**Hordeum vulgare M0V292 Uncharacterized protein**

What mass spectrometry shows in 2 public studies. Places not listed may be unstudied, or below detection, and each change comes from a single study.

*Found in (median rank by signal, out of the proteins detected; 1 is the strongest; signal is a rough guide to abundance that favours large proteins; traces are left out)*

* root — no. 120 of 1900 (1 study)
* shoot — no. 140 of 1800 (1 study)
* root tip — no. 490 of 3900 (1 study)

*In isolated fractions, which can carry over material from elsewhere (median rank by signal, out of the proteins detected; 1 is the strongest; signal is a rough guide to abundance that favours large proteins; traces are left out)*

* root tip, chromosome-depleted fraction — no. 180 of 4200 (1 study)
* root tip, chromosomes — no. 270 of 3400 (1 study)